## Oryza sativa Os07g0176900 protein (Os07g0176900)

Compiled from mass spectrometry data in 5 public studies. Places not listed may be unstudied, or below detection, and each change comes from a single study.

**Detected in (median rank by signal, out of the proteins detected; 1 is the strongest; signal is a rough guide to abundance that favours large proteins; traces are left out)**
leaf (Oryza sativa with Schizotetranychus oryzae); #40 of 510 (1 study)
seedling; #230 of 4200 (1 study)
shoot; #360 of 4300 (1 study)
shoot (Oryza sativa with Rhizoctonia solani); #440 of 4300 (1 study)
leaf; #670 of 6200 (3 studies, 32 to 5700)